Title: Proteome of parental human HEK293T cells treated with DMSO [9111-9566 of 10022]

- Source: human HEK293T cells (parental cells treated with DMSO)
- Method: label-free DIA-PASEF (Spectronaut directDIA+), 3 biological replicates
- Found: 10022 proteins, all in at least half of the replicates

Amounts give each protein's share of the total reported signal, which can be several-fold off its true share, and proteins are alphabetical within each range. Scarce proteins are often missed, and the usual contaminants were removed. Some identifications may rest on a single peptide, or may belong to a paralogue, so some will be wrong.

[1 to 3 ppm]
- ABHD13 (Protein ABHD13)
- ACACB (Acetyl-CoA carboxylase 2)
- ADAMTS2 (A disintegrin and metalloproteinase with thrombospondin motifs 2)
- AGMAT (Guanidino acid hydrolase, mitochondrial)
- AMN1 (Protein AMN1 homolog)
- AMOTL2 (Angiomotin-like protein 2)
- ANKRD13B (Ankyrin repeat domain-containing protein 13B)
- ANKRD20A4P/ANKRD20A2P/ANKRD20A1/… (Putative ankyrin repeat domain-containing protein 20A4)
- ASIC1 (Acid-sensing ion channel 1)
- ATG10 (Ubiquitin-like-conjugating enzyme ATG10)
- BBS10 (BBSome complex assembly protein BBS10)
- BMAL1 (Basic helix-loop-helix ARNT-like protein 1)
- BTN3A2 (Butyrophilin subfamily 3 member A2)
- C3 (Complement C3)
- C9orf85 (Uncharacterized protein C9orf85)
- CAMK2B (Calcium/calmodulin-dependent protein kinase type II subunit beta)
- CAV2 (Caveolin-2)
- CCDC112 (Coiled-coil domain-containing protein 112)
- CCDC34 (Coiled-coil domain-containing protein 34)
- CCDC85B (Coiled-coil domain-containing protein 85B)
- CCND3 (G1/S-specific cyclin-D3)
- CCNI (Cyclin-I)
- CCSER2 (Serine-rich coiled-coil domain-containing protein 2)
- CDC26 (Anaphase-promoting complex subunit CDC26)
- CDH13 (Cadherin-13)
- CEP162 (Centrosomal protein of 162 kDa)
- CFAP90 (Cilia- and flagella-associated protein 90)
- COL5A2 (Collagen alpha-2(V) chain)
- COQ2 (4-hydroxybenzoate polyprenyltransferase, mitochondrial)
- CPLANE1 (Ciliogenesis and planar polarity effector 1)
- CREBZF (CREB/ATF bZIP transcription factor)
- DAAM2 (Disheveled-associated activator of morphogenesis 2)
- DCDC2 (Doublecortin domain-containing protein 2)
- DCLK2 (Serine/threonine-protein kinase DCLK2)
- DCLRE1A (DNA cross-link repair 1A protein)
- DCLRE1B (5' exonuclease Apollo)
- DDIT4 (DNA damage-inducible transcript 4 protein)
- DGKQ (Diacylglycerol kinase theta)
- DRP2 (Dystrophin-related protein 2)
- DTX3 (Probable E3 ubiquitin-protein ligase DTX3)
- DUSP7 (Dual specificity protein phosphatase 7)
- EEIG2 (EEIG family member 2)
- ELAC1 (Zinc phosphodiesterase ELAC protein 1)
- EPG5 (Ectopic P granules protein 5 homolog)
- ERAP2 (Endoplasmic reticulum aminopeptidase 2)
- ETV6 (Transcription factor ETV6)
- EYA2 (Protein phosphatase EYA2)
- F13A1 (Coagulation factor XIII A chain)
- FAAP20 (Fanconi anemia core complex-associated protein 20)
- FAM110A (Protein FAM110A)
- FAM110B (Protein FAM110B)
- FAM200A (Protein FAM200A)
- FBXL14 (F-box/LRR-repeat protein 14)
- FBXO2 (F-box only protein 2)
- FBXO31 (F-box only protein 31)
- FDXACB1 (Ferredoxin-fold anticodon-binding domain-containing protein 1)
- FGFR1 (Fibroblast growth factor receptor 1)
- FGFR4 (Fibroblast growth factor receptor 4)
- FOXA1 (Hepatocyte nuclear factor 3-alpha)
- FOXD2 (Forkhead box protein D2)
- FUT10 (GDP-fucose protein O-fucosyltransferase 3)
- FXYD6 (FXYD domain-containing ion transport regulator 6)
- FZD1 (Frizzled-1)
- GFRA1 (GDNF family receptor alpha-1)
- GIPC3 (PDZ domain-containing protein GIPC3)
- GPRC5C (G-protein coupled receptor family C group 5 member C)
- GPX3 (Glutathione peroxidase 3)
- GRK5 (G protein-coupled receptor kinase 5)
- GUCY1A1 (Guanylate cyclase soluble subunit alpha-1)
- HHEX (Hematopoietically-expressed homeobox protein HHEX)
- HLA-DOA (HLA class II histocompatibility antigen, DO alpha chain)
- HOXC4 (Homeobox protein Hox-C4)
- HYLS1 (Centriolar and ciliogenesis-associated protein HYLS1)
- ID3 (DNA-binding protein inhibitor ID-3)
- IER5 (Immediate early response gene 5 protein)
- IFNAR2 (Interferon alpha/beta receptor 2)
- IGFBP3 (Insulin-like growth factor-binding protein 3)
- IGSF1 (Immunoglobulin superfamily member 1)
- IL13RA1 (Interleukin-13 receptor subunit alpha-1)
- INIP (SOSS complex subunit C)
- IRF2 (Interferon regulatory factor 2)
- JADE2 (E3 ubiquitin-protein ligase Jade-2)
- JAG2 (Protein jagged-2)
- JUNB (Transcription factor JunB)
- KCTD21 (BTB/POZ domain-containing protein KCTD21)
- KITLG (Kit ligand)
- KLF4 (Krueppel-like factor 4)
- KLHL4 (Kelch-like protein 4)
- LAMA4 (Laminin subunit alpha-4)
- LECT2 (Leukocyte cell-derived chemotaxin-2)
- LINGO1 (Leucine-rich repeat and immunoglobulin-like domain-containing nogo receptor-interacting protein 1)
- LMF1 (Lipase maturation factor 1)
- LRP5 (Low-density lipoprotein receptor-related protein 5)
- LRP8 (Low-density lipoprotein receptor-related protein 8)
- LRRC3 (Leucine-rich repeat-containing protein 3)
- LYRM9 (LYR motif-containing protein 9)
- MAGEA6 (Melanoma-associated antigen 6)
- MATK (Megakaryocyte-associated tyrosine-protein kinase)
- MCOLN2 (Mucolipin-2)
- MFSD14B (Hippocampus abundant transcript-like protein 1)
- MGARP (Protein MGARP)
- MIDN (Midnolin)
- MIER2 (Mesoderm induction early response protein 2)
- MORN2 (MORN repeat-containing protein 2)
- MTRFR (Mitochondrial translation release factor in rescue)
- NACC2 (Nucleus accumbens-associated protein 2)
- NAXD (ATP-dependent (S)-NAD(P)H-hydrate dehydratase)
- NELL2 (Protein kinase C-binding protein NELL2)
- NFYA (Nuclear transcription factor Y subunit alpha)
- NHSL2 (NHS-like protein 2)
- NIPA2 (Magnesium transporter NIPA2)
- NPHP1 (Nephrocystin-1)
- NRGN (Neurogranin)
- NRN1 (Neuritin)
- NUAK1 (NUAK family SNF1-like kinase 1)
- OPN3 (Opsin-3)
- ORAI1 (Calcium release-activated calcium channel protein 1)
- OSBPL5 (Oxysterol-binding protein-related protein 5)
- P2RY1 (P2Y purinoceptor 1)
- PAOX (Peroxisomal N(1)-acetyl-spermine/spermidine oxidase)
- PAQR4 (Progestin and adipoQ receptor family member 4)
- PARD3B (Partitioning defective 3 homolog B)
- PARP8 (Protein mono-ADP-ribosyltransferase PARP8)
- PARPBP (PCNA-interacting partner)
- PGPEP1 (Pyroglutamyl-peptidase 1)
- PHETA1 (Sesquipedalian-1)
- PHLDA2 (Pleckstrin homology-like domain family A member 2)
- PIGM (GPI alpha-1,4-mannosyltransferase I, catalytic subunit)
- PIGQ (Phosphatidylinositol N-acetylglucosaminyltransferase subunit Q)
- PIM2 (Serine/threonine-protein kinase pim-2)
- PITX1 (Pituitary homeobox 1)
- PLAAT3 (Phospholipase A and acyltransferase 3)
- PLAGL2 (Zinc finger protein PLAGL2)
- PLEKHM1 (Pleckstrin homology domain-containing family M member 1)
- PLXNA2 (Plexin-A2)
- PMAIP1 (Phorbol-12-myristate-13-acetate-induced protein 1)
- POLI (DNA polymerase iota)
- POLM (DNA-directed DNA/RNA polymerase mu)
- PORCN (Protein-serine O-palmitoleoyltransferase porcupine)
- PPIP5K1 (Inositol hexakisphosphate and diphosphoinositol-pentakisphosphate kinase 1)
- PPM1K (Protein phosphatase Mn(2+)-dependent 1K)
- PRDM16 (Histone-lysine N-methyltransferase PRDM16)
- PRKX (cAMP-dependent protein kinase catalytic subunit PRKX)
- PRPF40B (Pre-mRNA-processing factor 40 homolog B)
- RAP1GAP2 (Rap1 GTPase-activating protein 2)
- RARB (Retinoic acid receptor beta)
- RASEF (Ras and EF-hand domain-containing protein)
- RASSF3 (Ras association domain-containing protein 3)
- RBPJL (Recombining binding protein suppressor of hairless-like protein)
- RFESD (Rieske domain-containing protein)
- RFXANK (DNA-binding protein RFXANK)
- RND2 (Rho-related GTP-binding protein RhoN)
- RNF19A (E3 ubiquitin-protein ligase RNF19A)
- RRAGB (Ras-related GTP-binding protein B)
- RSRP1 (Arginine/serine-rich protein 1)
- SAT2 (Thialysine N-epsilon-acetyltransferase)
- SERPINE2 (Glia-derived nexin)
- SERTAD4 (SERTA domain-containing protein 4)
- SFRP1 (Secreted frizzled-related protein 1)
- SGCE (Epsilon-sarcoglycan)
- SHLD3 (Shieldin complex subunit 3)
- SIRT7 (NAD-dependent protein deacetylase sirtuin-7)
- SLC1A1 (Excitatory amino acid transporter 3)
- SLC30A10 (Calcium/manganese antiporter SLC30A10)
- SLC38A3 (Sodium-coupled neutral amino acid transporter 3)
- SLC6A9 (Sodium- and chloride-dependent glycine transporter 1)
- SOX13 (Transcription factor SOX-13)
- SPATA20 (Spermatogenesis-associated protein 20)
- SPIN4 (Spindlin-4)
- SPRY1 (Protein sprouty homolog 1)
- ST6GALNAC3 (Alpha-N-acetylgalactosaminide alpha-2,6-sialyltransferase 3)
- STK36 (Serine/threonine-protein kinase 36)
- SULT1C2 (Sulfotransferase 1C2)
- SYBU (Syntabulin)
- TAF4B (Transcription initiation factor TFIID subunit 4B)
- TASP1 (Threonine aspartase 1)
- TBRG1 (Transforming growth factor beta regulator 1)
- TBX18 (T-box transcription factor TBX18)
- TCF19 (Transcription factor 19)
- TCF7L1 (Transcription factor 7-like 1)
- TCF7L2 (Transcription factor 7-like 2)
- TCIRG1 (V-type proton ATPase 116 kDa subunit a 3)
- TEF (Thyrotroph embryonic factor)
- TENM1 (Teneurin-1)
- TFCP2L1 (Transcription factor CP2-like protein 1)
- THAP1 (THAP domain-containing protein 1)
- TLCD2 (TLC domain-containing protein 2)
- TMCC1 (Transmembrane and coiled-coil domains protein 1)
- TMEM132E (Transmembrane protein 132E)
- TMEM260 (Protein O-mannosyl-transferase TMEM260)
- TNFAIP1 (BTB/POZ domain-containing adapter for CUL3-mediated RhoA degradation protein 2)
- TNFAIP8L1 (Tumor necrosis factor alpha-induced protein 8-like protein 1)
- TNKS2 (Poly [ADP-ribose] polymerase tankyrase-2)
- TOX2 (TOX high mobility group box family member 2)
- TRAF3IP2 (E3 ubiquitin ligase TRAF3IP2)
- TRAM2 (Translocating chain-associated membrane protein 2)
- TRERF1 (Transcriptional-regulating factor 1)
- TRIM13 (E3 ubiquitin-protein ligase TRIM13)
- TRIM23 (E3 ubiquitin-protein ligase TRIM23)
- TSHZ1 (Teashirt homolog 1)
- TTC32 (Tetratricopeptide repeat protein 32)
- TTC9 (Tetratricopeptide repeat protein 9A)
- TTMP (TPA-induced transmembrane protein)
- TTYH2 (Protein tweety homolog 2)
- TXNIP (Thioredoxin-interacting protein)
- UBE2E3 (Ubiquitin-conjugating enzyme E2 E3)
- UPK3BL1/UPK3BL2 (Uroplakin-3b-like protein 1)
- VASH1 (Tubulinyl-Tyr carboxypeptidase 1)
- VASN (Vasorin)
- VAV3 (Guanine nucleotide exchange factor VAV3)
- VCPKMT (Protein N-lysine methyltransferase METTL21D)
- WNT11 (Protein Wnt-11)
- ZBTB12 (Zinc finger and BTB domain-containing protein 12)
- ZBTB3 (Zinc finger and BTB domain-containing protein 3)
- ZCCHC24 (Zinc finger CCHC domain-containing protein 24)
- ZDHHC4 (Palmitoyltransferase ZDHHC4)
- ZFP41 (Zinc finger protein 41 homolog)
- ZFP90 (Zinc finger protein 90 homolog)
- ZNF239 (Zinc finger protein 239)
- ZNF275 (Zinc finger protein 275)
- ZNF282 (Zinc finger protein 282)
- ZNF296 (Zinc finger protein 296)
- ZNF320 (Zinc finger protein 320)
- ZNF35 (Zinc finger protein 35)
- ZNF354B (Zinc finger protein 354B)
- ZNF391 (Zinc finger protein 391)
- ZNF423 (Zinc finger protein 423)
- ZNF513 (Zinc finger protein 513)
- ZNF562 (Zinc finger protein 562)
- ZNF587B (Zinc finger protein 587B)
- ZNF594 (Zinc finger protein 594)
- ZNF614 (Zinc finger protein 614)
- ZNF709 (Zinc finger protein 709)
- ZNF799 (Zinc finger protein 799)
- ZSCAN12 (Zinc finger and SCAN domain-containing protein 12)
- ZSCAN30 (Zinc finger and SCAN domain-containing protein 30)

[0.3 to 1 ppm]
- ABHD18 (Protein ABHD18)
- ABTB2 (Ankyrin repeat and BTB/POZ domain-containing protein 2)
- ACAP3 (Arf-GAP with coiled-coil, ANK repeat and PH domain-containing protein 3)
- AFAP1L1 (Actin filament-associated protein 1-like 1)
- AP3B2 (AP-3 complex subunit beta-2)
- APBA3 (Amyloid-beta A4 precursor protein-binding family A member 3)
- ARHGAP24 (Rho GTPase-activating protein 24)
- ARHGAP42 (Rho GTPase-activating protein 42)
- ARHGEF4 (Rho guanine nucleotide exchange factor 4)
- ARID5A (AT-rich interactive domain-containing protein 5A)
- ARL4D (ADP-ribosylation factor-like protein 4D)
- ARMC7 (Armadillo repeat-containing protein 7)
- ATP1B2 (Sodium/potassium-transporting ATPase subunit beta-2)
- BACE1 (Beta-secretase 1)
- BACH2 (Transcription regulator protein BACH2)
- BCL2 (Apoptosis regulator Bcl-2)
- BMP1 (Bone morphogenetic protein 1)
- BRI3 (Membrane protein BRI3)
- C19orf25 (UPF0449 protein C19orf25)
- C3orf80 (Uncharacterized membrane protein C3orf80)
- CABLES2 (CDK5 and ABL1 enzyme substrate 2)
- CACNB2 (Voltage-dependent L-type calcium channel subunit beta-2)
- CBARP (Voltage-dependent calcium channel beta subunit-associated regulatory protein)
- CCDC126 (Coiled-coil domain-containing protein 126)
- CCDC142 (Coiled-coil domain-containing protein 142)
- CD40 (Tumor necrosis factor receptor superfamily member 5)
- CDH6 (Cadherin-6)
- CDKN2B (Cyclin-dependent kinase 4 inhibitor B)
- CEACAM8 (Cell adhesion molecule CEACAM8)
- CEP68 (Centrosomal protein of 68 kDa)
- CHRNA5 (Neuronal acetylcholine receptor subunit alpha-5)
- CHST6 (Carbohydrate sulfotransferase 6)
- CITED2 (Cbp/p300-interacting transactivator 2)
- CNTNAP1 (Contactin-associated protein 1)
- COA4 (Cytochrome c oxidase assembly factor 4 homolog, mitochondrial)
- COA8 (Cytochrome c oxidase assembly factor 8)
- COL4A5 (Collagen alpha-5(IV) chain)
- COMP (Cartilage oligomeric matrix protein)
- COX10 (Protoheme IX farnesyltransferase, mitochondrial)
- CPM (Carboxypeptidase M)
- CREB3L2 (Cyclic AMP-responsive element-binding protein 3-like protein 2)
- CYBRD1 (Plasma membrane ascorbate-dependent reductase CYBRD1)
- DACT1 (Dapper homolog 1)
- DBNDD1 (Dysbindin domain-containing protein 1)
- DENND2C (DENN domain-containing protein 2C)
- DNAAF3 (Dynein axonemal assembly factor 3)
- DOC2A (Double C2-like domain-containing protein alpha)
- DOCK3 (Dedicator of cytokinesis protein 3)
- DUSP22 (Dual specificity protein phosphatase 22)
- DYRK1B (Dual specificity tyrosine-phosphorylation-regulated kinase 1B)
- EDEM1 (ER degradation-enhancing alpha-mannosidase-like protein 1)
- EDNRB (Endothelin receptor type B)
- EZH1 (Histone-lysine N-methyltransferase EZH1)
- F2RL1 (Proteinase-activated receptor 2)
- FADS3 (Fatty acid desaturase 3)
- FAM13B (Protein FAM13B)
- FBXL17 (F-box/LRR-repeat protein 17)
- FGFBP3 (Fibroblast growth factor-binding protein 3)
- FOLH1 (Glutamate carboxypeptidase 2)
- FOXF2 (Forkhead box protein F2)
- FUT4 (Alpha-(1,3)-fucosyltransferase 4)
- GBX1 (Homeobox protein GBX-1)
- GLYCTK (Glycerate kinase)
- GPANK1 (G patch domain and ankyrin repeat-containing protein 1)
- GRTP1 (Growth hormone-regulated TBC protein 1)
- GTF2H2C (General transcription factor IIH subunit 2-like protein)
- HCLS1 (Hematopoietic lineage cell-specific protein)
- HEMK1 (MTRF1L release factor glutamine methyltransferase)
- HEXD (Hexosaminidase D)
- HIPK2 (Homeodomain-interacting protein kinase 2)
- HLA-DMB (HLA class II histocompatibility antigen, DM beta chain)
- HOXA7 (Homeobox protein Hox-A7)
- IDS (Iduronate 2-sulfatase)
- IGFALS (Insulin-like growth factor-binding protein complex acid labile subunit)
- IKZF3 (Zinc finger protein Aiolos)
- INO80D (INO80 complex subunit D)
- INSIG1 (Insulin-induced gene 1 protein)
- INTU (Protein inturned)
- ITGA3 (Integrin alpha-3)
- JAZF1 (Juxtaposed with another zinc finger protein 1)
- JOSD2 (Josephin-2)
- KATNIP (Katanin-interacting protein)
- KCTD7 (BTB/POZ domain-containing protein KCTD7)
- KICS2 (KICSTOR subunit 2)
- KLHL17 (Kelch-like protein 17)
- LAMA3 (Laminin subunit alpha-3)
- LATS2 (Serine/threonine-protein kinase LATS2)
- LCORL (Ligand-dependent nuclear receptor corepressor-like protein)
- LEPR (Leptin receptor)
- LIFR (Leukemia inhibitory factor receptor)
- LITAF (Lipopolysaccharide-induced tumor necrosis factor-alpha factor)
- LPAR1 (Lysophosphatidic acid receptor 1)
- LRRCC1 (Leucine-rich repeat and coiled-coil domain-containing protein 1)
- LTBR (Tumor necrosis factor receptor superfamily member 3)
- MAP3K11 (Mitogen-activated protein kinase kinase kinase 11)
- MAPK8IP1 (C-Jun-amino-terminal kinase-interacting protein 1)
- MAPKBP1 (Mitogen-activated protein kinase-binding protein 1)
- MBD6 (Methyl-CpG-binding domain protein 6)
- MEGF9 (Multiple epidermal growth factor-like domains protein 9)
- MID2 (Probable E3 ubiquitin-protein ligase MID2)
- MINDY4 (Probable ubiquitin carboxyl-terminal hydrolase MINDY-4)
- NAALAD2 (N-acetylated-alpha-linked acidic dipeptidase 2)
- NACAD (NAC-alpha domain-containing protein 1)
- NFE2L1 (Endoplasmic reticulum membrane sensor NFE2L1)
- NFIL3 (Nuclear factor interleukin-3-regulated protein)
- NGEF (Ephexin-1)
- NID2 (Nidogen-2)
- NOS2 (Nitric oxide synthase, inducible)
- NPPC (C-type natriuretic peptide)
- OSBP2 (Oxysterol-binding protein 2)
- P2RX4 (P2X purinoceptor 4)
- PABPC1L (Polyadenylate-binding protein 1-like)
- PAX9 (Paired box protein Pax-9)
- PCMTD1 (Protein-L-isoaspartate O-methyltransferase domain-containing protein 1)
- PCSK5 (Proprotein convertase subtilisin/kexin type 5)
- PDE9A (High affinity cGMP-specific 3',5'-cyclic phosphodiesterase 9A)
- PDIK1L (Serine/threonine-protein kinase PDIK1L)
- PGGHG (Protein-glucosylgalactosylhydroxylysine glucosidase)
- PLEKHA2 (Pleckstrin homology domain-containing family A member 2)
- PNRC1 (Proline-rich nuclear receptor coactivator 1)
- PROX1 (Prospero homeobox protein 1)
- PTPN18 (Tyrosine-protein phosphatase non-receptor type 18)
- RAB15 (Ras-related protein Rab-15)
- RAB36 (Ras-related protein Rab-36)
- RAB39B (Ras-related protein Rab-39B)
- RARA (Retinoic acid receptor alpha)
- RASSF4 (Ras association domain-containing protein 4)
- RBCK1 (RanBP-type and C3HC4-type zinc finger-containing protein 1)
- RCBTB1 (RCC1 and BTB domain-containing protein 1)
- RELT (Tumor necrosis factor receptor superfamily member 19L)
- RFNG (Beta-1,3-N-acetylglucosaminyltransferase radical fringe)
- RGN (Regucalcin)
- RHBDF2 (Inactive rhomboid protein 2)
- RHOU (Rho-related GTP-binding protein RhoU)
- RIMKLA (N-acetylaspartylglutamate synthase A)
- RNF6 (E3 ubiquitin-protein ligase RNF6)
- ROBO3 (Roundabout homolog 3)
- RTN4R (Reticulon-4 receptor)
- RUNX1 (Runt-related transcription factor 1)
- RUSC2 (AP-4 complex accessory subunit RUSC2)
- SAYSD1 (SAYSvFN domain-containing protein 1)
- SCAND3 (SCAN domain-containing protein 3)
- SELENOM (Selenoprotein M)
- SERINC5 (Serine incorporator 5)
- SGCB (Beta-sarcoglycan)
- SH2B2 (SH2B adapter protein 2)
- SHLD2 (Shieldin complex subunit 2)
- SIAH2 (E3 ubiquitin-protein ligase SIAH2)
- SKAP2 (Src kinase-associated phosphoprotein 2)
- SLC16A7 (Monocarboxylate transporter 2)
- SLC30A4 (Probable proton-coupled zinc antiporter SLC30A4)
- SLC36A1 (Proton-coupled amino acid transporter 1)
- SLC44A5 (Choline transporter-like protein 5)
- SLC66A2 (Solute carrier family 66 member 2)
- SNAI2 (Zinc finger protein SNAI2)
- SNRNP35 (U11/U12 small nuclear ribonucleoprotein 35 kDa protein)
- SNX10 (Sorting nexin-10)
- SNX22 (Sorting nexin-22)
- SOBP (Sine oculis-binding protein homolog)
- SORBS2 (Sorbin and SH3 domain-containing protein 2)
- SP110 (Sp110 nuclear body protein)
- SPIDR (DNA repair-scaffolding protein)
- SPIRE2 (Protein spire homolog 2)
- SPRED1 (Sprouty-related, EVH1 domain-containing protein 1)
- SPRED2 (Sprouty-related, EVH1 domain-containing protein 2)
- ST3GAL1 (CMP-N-acetylneuraminate-beta-galactosamide-alpha-2,3-sialyltransferase 1)
- ST3GAL5 (Lactosylceramide alpha-2,3-sialyltransferase)
- STXBP5L (Syntaxin-binding protein 5-like)
- SUGCT (Succinyl-CoA:glutarate CoA-transferase)
- SULT1C4 (Sulfotransferase 1C4)
- SYNE3 (Nesprin-3)
- SYNM (Synemin)
- TBC1D9 (TBC1 domain family member 9)
- TESMIN (Tesmin)
- TFDP3 (Transcription factor Dp family member 3)
- THBS1 (Thrombospondin-1)
- THBS2 (Thrombospondin-2)
- TIRAP (Toll/interleukin-1 receptor domain-containing adapter protein)
- TLE2 (Transducin-like enhancer protein 2)
- TM2D1 (TM2 domain-containing protein 1)
- TMCC2 (Transmembrane and coiled-coil domains protein 2)
- TMEM106C (Transmembrane protein 106C)
- TMEM248 (Transmembrane protein 248)
- TMTC4 (Protein O-mannosyl-transferase TMTC4)
- TNS1 (Tensin-1)
- TOGARAM1 (TOG array regulator of axonemal microtubules protein 1)
- TRAK2 (Trafficking kinesin-binding protein 2)
- TRIM38 (E3 ubiquitin-protein ligase TRIM38)
- TRIM39 (E3 ubiquitin-protein ligase TRIM39)
- TRIM68 (E3 ubiquitin-protein ligase TRIM68)
- TSPAN33 (Tetraspanin-33)
- TULP4 (Tubby-related protein 4)
- USP12 (Ubiquitin carboxyl-terminal hydrolase 12)
- USP27X (Ubiquitin carboxyl-terminal hydrolase 27)
- USP45 (Ubiquitin carboxyl-terminal hydrolase 45)
- WT1 (Wilms tumor protein)
- ZBTB45 (Zinc finger and BTB domain-containing protein 45)
- ZBTB7B (Zinc finger and BTB domain-containing protein 7B)
- ZGRF1 (5'-3' DNA helicase ZGRF1)
- ZMYM5 (Zinc finger MYM-type protein 5)
- ZNF12 (Zinc finger protein 12)
- ZNF142 (Zinc finger protein 142)
- ZNF16 (Zinc finger protein 16)
- ZNF197 (Zinc finger protein 197)
- ZNF202 (Zinc finger protein 202)
- ZNF234 (Zinc finger protein 234)
- ZNF273 (Zinc finger protein 273)
- ZNF276 (Zinc finger protein 276)
- ZNF286A (Zinc finger protein 286A)
- ZNF304 (Zinc finger protein 304)
- ZNF354A (Zinc finger protein 354A)
- ZNF449 (Zinc finger protein 449)
- ZNF480 (Zinc finger protein 480)
- ZNF597 (Zinc finger protein 597)
- ZNF652 (Zinc finger protein 652)
- ZNF672 (Zinc finger protein 672)
- ZNF71 (Endothelial zinc finger protein induced by tumor necrosis factor alpha)
- ZNF784 (Zinc finger protein 784)
- ZNF829 (Zinc finger protein 829)
- ZSCAN31 (Zinc finger and SCAN domain-containing protein 31)